CSN6B, COP9 signalosome complex subunit 6b, Arabidopsis thaliana

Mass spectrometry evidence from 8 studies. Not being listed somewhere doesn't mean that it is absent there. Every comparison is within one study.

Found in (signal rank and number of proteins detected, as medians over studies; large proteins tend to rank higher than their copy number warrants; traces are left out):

- mature pollen — #1400 of 3700 (1 study)
- seed — #2400 of 7800 (1 study)
- cultured cells — #2600 of 4700 (2 studies, 1900 to 3300)
- seedling — #3200 of 6100 (3 studies, 2600 to 3900)

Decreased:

- whole seedlings of Arabidopsis thaliana Col-0 grown 3 days in the dark; 72 h white light vs 0 h (etiolated): 2.8-fold (n=3)